== PAFAH1B1 – Platelet-activating factor acetylhydrolase IB subunit alpha in Oryctolagus cuniculus ==

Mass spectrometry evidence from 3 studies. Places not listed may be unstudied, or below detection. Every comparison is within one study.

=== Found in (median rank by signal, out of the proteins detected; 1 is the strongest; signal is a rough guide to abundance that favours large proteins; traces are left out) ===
heart left ventricle — no. 710 of 4300 (1 study)
liver — no. 410 of 1100 (1 study)
liver (Oryctolagus cuniculus with Rabbit haemorrhagic disease virus) — no. 430 of 1200 (1 study)

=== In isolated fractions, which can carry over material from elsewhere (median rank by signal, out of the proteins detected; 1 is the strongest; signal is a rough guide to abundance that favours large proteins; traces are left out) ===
brain, extracellular vesicles — no. 210 of 1600 (1 study)